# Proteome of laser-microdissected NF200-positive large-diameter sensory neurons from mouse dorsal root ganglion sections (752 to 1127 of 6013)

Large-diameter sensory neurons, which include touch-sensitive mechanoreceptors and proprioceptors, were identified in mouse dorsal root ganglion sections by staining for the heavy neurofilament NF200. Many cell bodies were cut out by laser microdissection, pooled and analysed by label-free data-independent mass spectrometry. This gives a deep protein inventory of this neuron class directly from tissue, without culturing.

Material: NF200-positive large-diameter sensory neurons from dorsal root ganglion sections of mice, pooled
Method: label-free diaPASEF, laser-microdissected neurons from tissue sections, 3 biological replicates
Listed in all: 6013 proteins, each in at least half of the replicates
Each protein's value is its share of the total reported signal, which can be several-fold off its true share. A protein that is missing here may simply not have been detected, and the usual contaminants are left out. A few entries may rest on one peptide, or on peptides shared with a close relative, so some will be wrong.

Nudc (Nuclear migration protein nudC): 0.028%; Tgfbi (Transforming growth factor-beta-induced protein ig-h3): 0.028%; Vps35 (Vacuolar protein sorting-associated protein 35): 0.028%; Bag6 (Large proline-rich protein BAG6): 0.028%; St13 (Hsc70-interacting protein): 0.028%; Api5 (Apoptosis inhibitor 5): 0.028%; Nsfl1c (NSFL1 cofactor p47): 0.028%; Rbfox1 (RNA binding protein fox-1 homolog 1): 0.028%; Nme1 (Nucleoside diphosphate kinase A): 0.028%; Fkbp8 (Peptidyl-prolyl cis-trans isomerase FKBP8): 0.028%; Acot13 (Acyl-coenzyme A thioesterase 13): 0.028%; Psmb2 (Proteasome subunit beta type-2): 0.028%; Uqcrq (Cytochrome b-c1 complex subunit 8): 0.028%; Strap (Serine-threonine kinase receptor-associated protein): 0.028%; Bag3 (BAG family molecular chaperone regulator 3): 0.028%; C1qc (Complement C1q subcomponent subunit C): 0.027%; Col4a1 (Collagen alpha-1(IV) chain): 0.027%.
Cops7a (COP9 signalosome complex subunit 7a): 0.027%; Preb (Guanine nucleotide-exchange factor SEC12): 0.027%; Fdps (Farnesyl pyrophosphate synthase): 0.027%; Cst3 (Cystatin-C): 0.027%; Dcn (Decorin): 0.027%; Synj1 (Synaptojanin-1): 0.027%; Arl6ip5 (PRA1 family protein 3): 0.027%; Rps23 (Small ribosomal subunit protein uS12): 0.027%; Rps24 (Small ribosomal subunit protein eS24): 0.027%; Dnpep (Aspartyl aminopeptidase): 0.027%; Pdhx (Pyruvate dehydrogenase protein X component, mitochondrial): 0.027%; Psmb6 (Proteasome subunit beta type-6): 0.027%; Gfm1 (Elongation factor G, mitochondrial): 0.027%; Naa15 (N-alpha-acetyltransferase 15, NatA auxiliary subunit): 0.027%; Cirbp (Cold-inducible RNA-binding protein): 0.027%; Kif5b (Kinesin-1 heavy chain): 0.027%; Dclk1 (Serine/threonine-protein kinase DCLK1): 0.027%.
Slc2a1 (Solute carrier family 2, facilitated glucose transporter member 1): 0.027%; Sumo2 (Small ubiquitin-related modifier 2): 0.027%; Sncb (Beta-synuclein): 0.027%; Arpc2 (Actin-related protein 2/3 complex subunit 2): 0.027%; Etfdh (Electron transfer flavoprotein-ubiquinone oxidoreductase, mitochondrial): 0.027%; Smchd1 (Structural maintenance of chromosomes flexible hinge domain-containing protein 1): 0.027%; Vps26a (Vacuolar protein sorting-associated protein 26A): 0.027%; Arfgap3 (ADP-ribosylation factor GTPase-activating protein 3): 0.027%; Rpl32 (Large ribosomal subunit protein eL32): 0.027%; Slc4a4 (Electrogenic sodium bicarbonate cotransporter 1): 0.027%; Nono (Non-POU domain-containing octamer-binding protein): 0.027%; Vapa (Vesicle-associated membrane protein-associated protein A): 0.027%; Gmfb (Glia maturation factor beta): 0.027%; Pomgnt2 (Protein O-linked-mannose beta-1,4-N-acetylglucosaminyltransferase 2): 0.027%; Ndufb4 (NADH dehydrogenase [ubiquinone] 1 beta subcomplex subunit 4): 0.026%; Ube2o ((E3-independent) E2 ubiquitin-conjugating enzyme UBE2O): 0.026%; Psmd14 (26S proteasome non-ATPase regulatory subunit 14): 0.026%.
Pcsk1n (ProSAAS): 0.026%; Tra2b (Transformer-2 protein homolog beta): 0.026%; Hspa4l (Heat shock 70 kDa protein 4L): 0.026%; Hmox2 (Heme oxygenase 2): 0.026%; Anp32b (Acidic leucine-rich nuclear phosphoprotein 32 family member B): 0.026%; Vsnl1 (Visinin-like protein 1): 0.026%; C1qbp (Complement component 1 Q subcomponent-binding protein, mitochondrial): 0.026%; Ndrg4 (Protein NDRG4): 0.026%; Atl1 (Atlastin-1): 0.026%; Rer1 (Protein RER1): 0.026%; Gripap1 (GRIP1-associated protein 1): 0.026%; Erlin2 (Erlin-2): 0.026%; B2m (Beta-2-microglobulin): 0.026%; Atp1a3 (Sodium/potassium-transporting ATPase subunit alpha-3): 0.026%; Cnp (2',3'-cyclic-nucleotide 3'-phosphodiesterase): 0.026%; Elavl3 (ELAV-like protein 3): 0.026%; Hspb8 (Heat shock protein beta-8): 0.026%.
Map4 (Microtubule-associated protein 4): 0.026%; Scp2 (Sterol carrier protein 2): 0.026%; Echs1 (Enoyl-CoA hydratase, mitochondrial): 0.026%; Erp44 (Endoplasmic reticulum resident protein 44): 0.026%; Tomm70 (Mitochondrial import receptor subunit TOM70): 0.026%; Abcf1 (ATP-binding cassette sub-family F member 1): 0.026%; Actn4 (Alpha-actinin-4): 0.026%; Srsf5 (Serine/arginine-rich splicing factor 5): 0.026%; Ddx17 (Probable ATP-dependent RNA helicase DDX17): 0.026%; Purg (Purine-rich element-binding protein gamma): 0.026%; Elob (Elongin-B): 0.026%; Synm (Synemin): 0.026%; Atxn10 (Ataxin-10): 0.026%; Trim36 (E3 ubiquitin-protein ligase Trim36): 0.026%; Ghitm (Growth hormone-inducible transmembrane protein): 0.026%; Eif2s2 (Eukaryotic translation initiation factor 2 subunit 2): 0.025%; Cisd1 (CDGSH iron-sulfur domain-containing protein 1): 0.025%.
Rtn1 (Reticulon-1): 0.025%; Slc25a25 (Mitochondrial adenyl nucleotide antiporter SLC25A25): 0.025%; Rbm39 (RNA-binding protein 39): 0.025%; Acot9 (Acyl-coenzyme A thioesterase 9, mitochondrial): 0.025%; Ndufb11 (NADH dehydrogenase [ubiquinone] 1 beta subcomplex subunit 11, mitochondrial): 0.025%; Reep2 (Receptor expression-enhancing protein 2): 0.025%; Eif3j1/Eif3j2 (Eukaryotic translation initiation factor 3 subunit J-A): 0.025%; Kif5a (Kinesin heavy chain isoform 5A): 0.025%; Hgs (Hepatocyte growth factor-regulated tyrosine kinase substrate): 0.025%; Arcn1 (Coatomer subunit delta): 0.025%; Clint1 (Clathrin interactor 1): 0.025%; Cdipt (CDP-diacylglycerol--inositol 3-phosphatidyltransferase): 0.025%; Map7d2 (MAP7 domain-containing protein 2): 0.025%; Rida (2-iminobutanoate/2-iminopropanoate deaminase): 0.025%; Ogdhl (oxoglutarate dehydrogenase (succinyl-transferring)): 0.025%; Dazap1 (DAZ-associated protein 1): 0.025%; Srp68 (Signal recognition particle subunit SRP68): 0.025%.
Faf2 (FAS-associated factor 2): 0.025%; Hook3 (Protein Hook homolog 3): 0.025%; Psmc6 (26S proteasome regulatory subunit 10B): 0.025%; Osbpl3 (Oxysterol-binding protein-related protein 3): 0.025%; Oxr1 (Oxidation resistance protein 1): 0.025%; Nedd8 (Ubiquitin-like protein NEDD8): 0.025%; Dync1i2 (Cytoplasmic dynein 1 intermediate chain 2): 0.025%; Psmd3 (26S proteasome non-ATPase regulatory subunit 3): 0.025%; Septin8 (Septin-8): 0.025%; Slc25a20 (Mitochondrial carnitine/acylcarnitine carrier protein): 0.025%; Uqcrb (Cytochrome b-c1 complex subunit 7): 0.025%; Gorasp2 (Golgi reassembly-stacking protein 2): 0.025%; Aars1 (Alanine--tRNA ligase, cytoplasmic): 0.025%; Pdcd5 (Programmed cell death protein 5): 0.025%; Lsm12 (Protein LSM12): 0.025%; Txnl1 (Thioredoxin-like protein 1): 0.025%; Ythdf3 (YTH domain-containing family protein 3): 0.025%.
Rap1gds1 (Rap1 GTPase-GDP dissociation stimulator 1): 0.025%; Flot1 (Flotillin-1): 0.024%; Ndufa8 (NADH dehydrogenase [ubiquinone] 1 alpha subcomplex subunit 8): 0.024%; Add3 (Gamma-adducin): 0.024%; Csnk2b (Casein kinase II subunit beta): 0.024%; Dync1li2 (Cytoplasmic dynein 1 light intermediate chain 2): 0.024%; Rap1b (Ras-related protein Rap-1b): 0.024%; Ppp3r1 (Calcineurin subunit B type 1): 0.024%; Sord (Sorbitol dehydrogenase): 0.024%; Eml2 (Echinoderm microtubule-associated protein-like 2): 0.024%; Srrm2 (Serine/arginine repetitive matrix protein 2): 0.024%; Lancl1 (Glutathione S-transferase LANCL1): 0.024%; FAM120A (Constitutive coactivator of PPAR-gamma-like protein 1): 0.024%; Eif3h (Eukaryotic translation initiation factor 3 subunit H): 0.024%; Clasp1 (CLIP-associating protein 1): 0.024%; Btf3 (Transcription factor BTF3): 0.024%; Atp4a (Potassium-transporting ATPase alpha chain 1): 0.024%, seen in 2 of 3.
Thy1 (Thy-1 membrane glycoprotein): 0.024%; Nup93 (Nuclear pore complex protein Nup93): 0.024%; Ndufs7 (NADH dehydrogenase [ubiquinone] iron-sulfur protein 7, mitochondrial): 0.024%; Srm (Spermidine synthase): 0.024%; Trim2 (Tripartite motif-containing protein 2): 0.024%; Ubap2l (Ubiquitin-associated protein 2-like): 0.024%; Psmd2 (26S proteasome non-ATPase regulatory subunit 2): 0.024%; Hnrnpc (Heterogeneous nuclear ribonucleoproteins C1/C2): 0.024%; Glrx3 (Glutaredoxin-3): 0.024%; Eml3 (Echinoderm microtubule-associated protein-like 3): 0.024%; Ap2a1 (AP-2 complex subunit alpha-1): 0.024%; Rps15 (Small ribosomal subunit protein uS19): 0.024%; H1-5 (Histone H1.5): 0.024%; Ubap2 (Ubiquitin-associated protein 2): 0.024%; Psmd5 (26S proteasome non-ATPase regulatory subunit 5): 0.024%; Adrm1 (Proteasomal ubiquitin receptor ADRM1): 0.024%; Eef1e1 (Eukaryotic translation elongation factor 1 epsilon-1): 0.024%.
Camk2d (Calcium/calmodulin-dependent protein kinase type II subunit delta): 0.024%; Eif3b (Eukaryotic translation initiation factor 3 subunit B): 0.024%; Eif5 (Eukaryotic translation initiation factor 5): 0.024%; Ndufc2 (NADH dehydrogenase [ubiquinone] 1 subunit C2): 0.024%; Snx2 (Sorting nexin-2): 0.023%; Iars2 (Isoleucine--tRNA ligase, mitochondrial): 0.023%; Dnaja1 (DnaJ homolog subfamily A member 1): 0.023%; Sh3pxd2a (SH3 and PX domain-containing protein 2A): 0.023%; Stmn2 (Stathmin-2): 0.023%; Atp6v0d1 (V-type proton ATPase subunit d 1): 0.023%; Uba2 (SUMO-activating enzyme subunit 2): 0.023%; Nek7 (Serine/threonine-protein kinase Nek7): 0.023%; Impa1 (Inositol monophosphatase 1): 0.023%; Chmp4b (Charged multivesicular body protein 4b): 0.023%; Oxct1 (Succinyl-CoA:3-ketoacid coenzyme A transferase 1, mitochondrial): 0.023%; Acot2 (Acyl-coenzyme A thioesterase 2, mitochondrial): 0.023%; Pdap1 (28 kDa heat- and acid-stable phosphoprotein): 0.023%.
Dynlt3 (Dynein light chain Tctex-type 3): 0.023%; Plp1 (Myelin proteolipid protein): 0.023%; Setd3 (Actin-histidine N-methyltransferase): 0.023%; Serpinb1a (Leukocyte elastase inhibitor A): 0.023%; Pgm1 (Phosphoglucomutase-1): 0.023%; Dctn1 (Dynactin subunit 1): 0.023%; Ccdc92 (Coiled-coil domain-containing protein 92): 0.023%; Sgpl1 (Sphingosine-1-phosphate lyase 1): 0.023%; Ap2b1 (AP-2 complex subunit beta): 0.023%; Sorl1 (Sortilin-related receptor): 0.023%; Atxn2 (Ataxin-2): 0.023%; Nedd4 (E3 ubiquitin-protein ligase NEDD4): 0.023%; Klc2 (Kinesin light chain 2): 0.022%; Flna (Filamin-A): 0.022%; Ap1m1 (AP-1 complex subunit mu-1): 0.022%; Bri3bp (BRI3-binding protein): 0.022%; Mat2b (Methionine adenosyltransferase 2 subunit beta): 0.022%.
Akr1b1 (Aldo-keto reductase family 1 member B1): 0.022%; Usp14 (Ubiquitin carboxyl-terminal hydrolase 14): 0.022%; Septin7 (Septin-7): 0.022%; Gdap1 (Ganglioside-induced differentiation-associated protein 1): 0.022%; Gsk3b (Glycogen synthase kinase-3 beta): 0.022%; Fmr1 (Fragile X messenger ribonucleoprotein 1): 0.022%; Capn1 (Calpain-1 catalytic subunit): 0.022%; Prpf19 (Pre-mRNA-processing factor 19): 0.022%; Aldh6a1 (Methylmalonate-semialdehyde/malonate-semialdehyde dehydrogenase [acylating], mitochondrial): 0.022%; Tln1 (Talin-1): 0.022%; Atp5mg (ATP synthase F(0) complex subunit g, mitochondrial): 0.022%; Rab33b (Ras-related protein Rab-33B): 0.022%; Bsg (Basigin): 0.022%; Afg3l2 (Mitochondrial inner membrane m-AAA protease component AFG3L2): 0.022%; Mesd (LRP chaperone MESD): 0.022%; Get3 (ATPase GET3): 0.022%; Sarnp (SAP domain-containing ribonucleoprotein): 0.022%.
Atp6v1h (V-type proton ATPase subunit H): 0.022%; Ddah2 (Putative hydrolase DDAH2): 0.022%; Ubqln1 (Ubiquilin-1): 0.022%; Mat2a (S-adenosylmethionine synthase isoform type-2): 0.022%; Eif4a3 (Eukaryotic initiation factor 4A-III): 0.022%; Prepl (Prolyl endopeptidase-like): 0.022%; Myl12b (Myosin regulatory light chain 12B): 0.022%; Dst (Dystonin): 0.022%; Ppid (Peptidyl-prolyl cis-trans isomerase D): 0.022%; Npepps (Puromycin-sensitive aminopeptidase): 0.022%; Timm13 (Mitochondrial import inner membrane translocase subunit Tim13): 0.022%; Prune2 (Protein prune homolog 2): 0.022%; Tbca (Tubulin-specific chaperone A): 0.022%; Acsbg1 (Long-chain-fatty-acid--CoA ligase ACSBG1): 0.022%; Coa3 (Cytochrome c oxidase assembly factor 3 homolog, mitochondrial): 0.022%; Pacsin2 (Protein kinase C and casein kinase substrate in neurons protein 2): 0.022%; Emc4 (ER membrane protein complex subunit 4): 0.021%.
Arf4 (ADP-ribosylation factor 4): 0.021%; Rab3a (Ras-related protein Rab-3A): 0.021%; Lrsam1 (E3 ubiquitin-protein ligase LRSAM1): 0.021%; Ndufa12 (NADH dehydrogenase [ubiquinone] 1 alpha subcomplex subunit 12): 0.021%; Aldh9a1 (4-trimethylaminobutyraldehyde dehydrogenase): 0.021%; Gcc2 (GRIP and coiled-coil domain-containing protein 2): 0.021%; Necap1 (Adaptin ear-binding coat-associated protein 1): 0.021%; Gstm5 (Glutathione S-transferase Mu 5): 0.021%; Glce (D-glucuronyl C5-epimerase): 0.021%; Aifm1 (Apoptosis-inducing factor 1, mitochondrial): 0.021%; Lmnb2 (Lamin-B2): 0.021%; Stat3 (Signal transducer and activator of transcription 3): 0.021%; Med21 (Mediator of RNA polymerase II transcription subunit 21): 0.021%; Fstl1 (Follistatin-related protein 1): 0.021%; Slc12a2 (Solute carrier family 12 member 2): 0.021%; Atp9a (Probable phospholipid-transporting ATPase IIA): 0.021%; Eea1 (Early endosome antigen 1): 0.021%.
Nudt21 (Cleavage and polyadenylation specificity factor subunit 5): 0.021%; Cars1 (Cysteine--tRNA ligase, cytoplasmic): 0.021%; Ppp1ca (Serine/threonine-protein phosphatase PP1-alpha catalytic subunit): 0.021%; Cnpy2 (Protein canopy homolog 2): 0.021%; Cds2 (Phosphatidate cytidylyltransferase 2): 0.021%; Ndufv3 (NADH dehydrogenase [ubiquinone] flavoprotein 3, mitochondrial): 0.021%; Tmco1 (Calcium load-activated calcium channel): 0.021%; Ap3b2 (AP-3 complex subunit beta-2): 0.021%; Sec24b (Sec24 related gene family, member B (S. cerevisiae)): 0.021%; Elavl1 (ELAV-like protein 1): 0.021%; Jam3 (Junctional adhesion molecule C): 0.021%; Ndufb9 (NADH dehydrogenase [ubiquinone] 1 beta subcomplex subunit 9): 0.021%; Hnrnpdl (Heterogeneous nuclear ribonucleoprotein D-like): 0.021%; Coro2a (Coronin-2A): 0.021%; Cmpk1 (UMP-CMP kinase): 0.021%; Pcyt1a (Choline-phosphate cytidylyltransferase A): 0.021%; Bcam (Basal cell adhesion molecule): 0.021%.
Cops4 (COP9 signalosome complex subunit 4): 0.021%; Aqp1 (Aquaporin-1): 0.021%; Sema7a (Semaphorin-7A): 0.021%; Emc1 (ER membrane protein complex subunit 1): 0.021%; Psma5 (Proteasome subunit alpha type-5): 0.02%; Txnrd1 (Thioredoxin reductase 1, cytoplasmic): 0.02%; Pgrmc2 (Membrane-associated progesterone receptor component 2): 0.02%; Cluh (Clustered mitochondria protein homolog): 0.02%; Rtn3 (Reticulon-3): 0.02%; Vdac3 (Non-selective voltage-gated ion channel VDAC3): 0.02%; Pfdn2 (Prefoldin subunit 2): 0.02%; Vat1 (Synaptic vesicle membrane protein VAT-1 homolog): 0.02%; Eml1 (Echinoderm microtubule-associated protein-like 1): 0.02%; Wdr11 (WD repeat-containing protein 11): 0.02%; Stk39 (STE20/SPS1-related proline-alanine-rich protein kinase): 0.02%; Kars1 (Lysine--tRNA ligase): 0.02%; Pcyox1l (Prenylcysteine oxidase 1-like): 0.02%.
Tns1 (Tensin-1): 0.02%; Nap1l4 (Nucleosome assembly protein 1-like 4): 0.02%; Plaa (Phospholipase A-2-activating protein): 0.02%; Mtcl3 (Microtubule cross-linking factor 3): 0.02%; Coro1b (Coronin-1B): 0.02%; Mien1 (Migration and invasion enhancer 1): 0.02%; Anp32a (Acidic leucine-rich nuclear phosphoprotein 32 family member A): 0.02%; Scamp1 (Secretory carrier-associated membrane protein 1): 0.02%; Ctsz (Cathepsin Z): 0.02%; Psmd1 (26S proteasome non-ATPase regulatory subunit 1): 0.02%; Ctnna1 (Catenin alpha-1): 0.02%; Sub1 (Activated RNA polymerase II transcriptional coactivator p15): 0.02%; Magt1 (Dolichyl-diphosphooligosaccharide--protein glycosyltransferase subunit MAGT1): 0.02%; Ugp2 (UTP--glucose-1-phosphate uridylyltransferase): 0.02%; Slc27a1 (Long-chain fatty acid transport protein 1): 0.02%; Ak3 (GTP:AMP phosphotransferase AK3, mitochondrial): 0.02%; Ndufa2 (NADH dehydrogenase [ubiquinone] 1 alpha subcomplex subunit 2): 0.02%.
Fam168a (Protein FAM168A): 0.02%; Chchd2 (Coiled-coil-helix-coiled-coil-helix domain-containing protein 2): 0.02%; Esd (S-formylglutathione hydrolase): 0.02%; Cpne3 (Copine-3): 0.02%; Cops3 (COP9 signalosome complex subunit 3): 0.02%; Cops5 (COP9 signalosome complex subunit 5): 0.02%; Crmp1 (Dihydropyrimidinase-related protein 1): 0.02%; Tmem30a (Cell cycle control protein 50A): 0.02%; H2-Q7/H2-Q9 (H-2 class I histocompatibility antigen, Q7 alpha chain): 0.02%; Ugt1a6 (UDP-glucuronosyltransferase 1A6): 0.02%; Ckm (Creatine kinase M-type): 0.02%; Ergic1 (Endoplasmic reticulum-Golgi intermediate compartment protein 1): 0.02%; Hnrnph3 (Heterogeneous nuclear ribonucleoprotein H3): 0.019%; Sae1 (SUMO-activating enzyme subunit 1): 0.019%; Timm9 (Mitochondrial import inner membrane translocase subunit Tim9): 0.019%; Copg1 (Coatomer subunit gamma-1): 0.019%; Uqcrh (Cytochrome b-c1 complex subunit 6, mitochondrial): 0.019%.
Ctsl (Procathepsin L): 0.019%; Bcat1 (Branched-chain-amino-acid aminotransferase, cytosolic): 0.019%; Rexo2 (Oligoribonuclease, mitochondrial): 0.019%; Pspc1 (Paraspeckle component 1): 0.019%; Uqcc2 (Ubiquinol-cytochrome c reductase complex assembly factor 2): 0.019%; Fermt2 (Fermitin family homolog 2): 0.019%; Ufd1 (Ubiquitin recognition factor in ER-associated degradation protein 1): 0.019%; Dhx30 (ATP-dependent RNA helicase DHX30): 0.019%; Gabbr1 (Gamma-aminobutyric acid type B receptor subunit 1): 0.019%; Gpd2 (Glycerol-3-phosphate dehydrogenase, mitochondrial): 0.019%; Dhcr7 (7-dehydrocholesterol reductase): 0.019%; Cp (Ceruloplasmin): 0.019%; Pgm2l1 (Glucose 1,6-bisphosphate synthase): 0.019%; Sod2 (Superoxide dismutase [Mn], mitochondrial): 0.019%; Snap25 (Synaptosomal-associated protein 25): 0.019%; Csnk2a1 (Casein kinase II subunit alpha): 0.019%; Uggt1 (UDP-glucose:glycoprotein glucosyltransferase 1): 0.019%.
Galnt17 (Polypeptide N-acetylgalactosaminyltransferase 17): 0.019%; Cdv3 (Protein CDV3): 0.019%; Ppp1cc (Serine/threonine-protein phosphatase PP1-gamma catalytic subunit): 0.019%; Ndufaf2 (NADH dehydrogenase [ubiquinone] 1 alpha subcomplex assembly factor 2): 0.019%; Cplx2 (Complexin-2): 0.019%; Clic1 (Chloride intracellular channel protein 1): 0.019%; Me2 (NAD-dependent malic enzyme, mitochondrial): 0.019%; Cmas (N-acylneuraminate cytidylyltransferase): 0.019%; Tpm3-rs7 (Tropomyosin 3, related sequence 7): 0.019%; Ndufa5 (NADH dehydrogenase [ubiquinone] 1 alpha subcomplex subunit 5): 0.019%; Kcnab2 (Voltage-gated potassium channel subunit beta-2): 0.019%; Psmc3 (26S proteasome regulatory subunit 6A): 0.019%; Pabpc4 (Polyadenylate-binding protein): 0.019%; Snu13 (NHP2-like protein 1): 0.019%; Ndufb5 (NADH dehydrogenase [ubiquinone] 1 beta subcomplex subunit 5, mitochondrial): 0.019%; Ptma (Prothymosin alpha): 0.019%; Rnh1 (Ribonuclease inhibitor): 0.019%.
Gps1 (COP9 signalosome complex subunit 1): 0.019%; Ubl4a (Ubiquitin-like protein 4A): 0.019%; Rab4b (Ras-related protein Rab-4B): 0.019%; Cyfip2 (Cytoplasmic FMR1-interacting protein 2): 0.018%; Acyp2 (Acylphosphatase-2): 0.018%; Hspa2 (Heat shock-related 70 kDa protein 2): 0.018%; Ubxn1 (UBX domain-containing protein 1): 0.018%; Wfs1 (Wolframin): 0.018%; Hhatl (Protein-cysteine N-palmitoyltransferase HHAT-like protein): 0.018%; Nol3 (Nucleolar protein 3): 0.018%; Samm50 (Sorting and assembly machinery component 50 homolog): 0.018%; Mrpl38 (Large ribosomal subunit protein mL38): 0.018%; Prpsap1 (Phosphoribosyl pyrophosphate synthase-associated protein 1): 0.018%; Napg (Gamma-soluble NSF attachment protein): 0.018%; Ppt1 (Palmitoyl-protein thioesterase 1): 0.018%; Tex264 (Testis-expressed protein 264 homolog): 0.018%; Ssr4 (Translocon-associated protein subunit delta): 0.018%.
Eif6 (Eukaryotic translation initiation factor 6): 0.018%; Tktl1 (Transketolase-like protein 1): 0.018%; Thrap3 (Thyroid hormone receptor-associated protein 3): 0.018%; H2-L (H-2 class I histocompatibility antigen, L-D alpha chain): 0.018%; Dpysl4 (Dihydropyrimidinase-related protein 4): 0.018%; Abhd10 (Palmitoyl-protein thioesterase ABHD10, mitochondrial): 0.018%; Fgf1 (Fibroblast growth factor 1): 0.018%; Gnai2 (Guanine nucleotide-binding protein G(i) subunit alpha-2): 0.018%; Csnk1d (Casein kinase I isoform delta): 0.018%; Rbmxl1 (RNA binding motif protein, X-linked-like-1): 0.018%; Sh3glb2 (Endophilin-B2): 0.018%; Prelp (Prolargin): 0.018%; Sart3 (Spliceosome associated factor 3, U4/U6 recycling protein): 0.018%; Agl (Glycogen debranching enzyme): 0.018%; Abat (4-aminobutyrate aminotransferase, mitochondrial): 0.018%; Atp6v1g2 (V-type proton ATPase subunit G 2): 0.018%; Cavin1 (Caveolae-associated protein 1): 0.018%.
Psmd4 (26S proteasome non-ATPase regulatory subunit 4): 0.018%; Ipo7 (Importin-7): 0.018%.